**Bos taurus VDAC1 Non-selective voltage-gated ion channel VDAC1**

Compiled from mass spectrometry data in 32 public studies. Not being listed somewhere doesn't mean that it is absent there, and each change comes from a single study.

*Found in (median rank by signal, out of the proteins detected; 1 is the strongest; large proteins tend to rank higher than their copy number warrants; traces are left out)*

• soft palate epithelial cells (Bos taurus with Foot-and-mouth disease virus); #28 of 2400 (1 study)
• arcuate nucleus; #51 of 4300 (1 study)
• myoblasts; #90 of 4800 (1 study)
• 8-12 cell embryo; #85 of 1600 (1 study)
• cumulus cells; #100 of 2100 (1 study)
• embryo; #95 of 1700 (1 study)
• kidney; #180 of 5200 (1 study)
• 4-6 cell embryo; #110 of 1600 (1 study)
• blastocyst; #120 of 2200 (2 studies, 96 to 150)
• cerebral cortex; #96 of 1200 (1 study)
• rumen epithelium; #210 of 3000 (1 study)
• anterior pituitary; #250 of 3800 (1 study)
• peripheral blood lymphocytes; #200 of 1900 (1 study)
• longissimus thoracis muscle; #140 of 600 (1 study)
• corpus luteum; #240 of 1700 (1 study)
• liver; #170 of 720 (1 study)
• skeletal muscle; #150 of 580 (2 studies, 140 to 160)
• MDBK cells (Bos taurus with Caprine alphaherpesvirus 1); #400 of 3100 (1 study)
• milk somatic cells; #280 of 1500 (1 study)
• MDBK cells; #440 of 3100 (1 study)
• testis; #610 of 4400 (1 study)
• granulosa cells; #680 of 4100 (1 study)
• endometrial epithelial cells; #460 of 1700 (1 study)
• oocytes; #380 of 700 (2 studies, 260 to 500)
• sperm; #660 of 2100 (2 studies, 210 to 1100)
• rumen wall; #370 of 560 (1 study)

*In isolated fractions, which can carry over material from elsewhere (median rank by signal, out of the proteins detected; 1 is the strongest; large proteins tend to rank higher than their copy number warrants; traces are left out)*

• heart, mitochondria; #39 of 3500 (1 study)
• rod outer segments, membranes; #50 of 2900 (1 study)
• liver, membranes; #75 of 1000 (1 study)
• retinal rod outer segment discs, membranes; #47 of 380 (1 study)
• lens cortex, insoluble fraction; #98 of 1200 (1 study)
• oviduct, decellularized extracellular matrix; #280 of 2500 (1 study)
• endometrium, decellularized extracellular matrix; #350 of 1900 (1 study)
• ovarian cortex, decellularized extracellular matrix; #440 of 1900 (1 study)
• ovarian medulla, decellularized extracellular matrix; #580 of 2200 (1 study)

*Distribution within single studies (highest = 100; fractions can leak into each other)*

• oviduct decellularized extracellular matrix 100, endometrium decellularized extracellular matrix 69, ovarian cortex decellularized extracellular matrix 62, ovarian medulla decellularized extracellular matrix 39

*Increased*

• primary bovine myoblast lines derived from skeletal muscle and expanded in culture; conventional differentiation medium vs undifferentiated myoblasts in myoblast medium: 2.5× (n=2)

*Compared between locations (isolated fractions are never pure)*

• insoluble fraction of lens cortex fiber cells from bovine lenses; outer cortex region 1 vs outer cortex region 2: 2.5× lower (n=4)
• insoluble fraction of lens cortex fiber cells from bovine lenses; outer cortex region 2 vs inner cortex: 600× higher (n=4)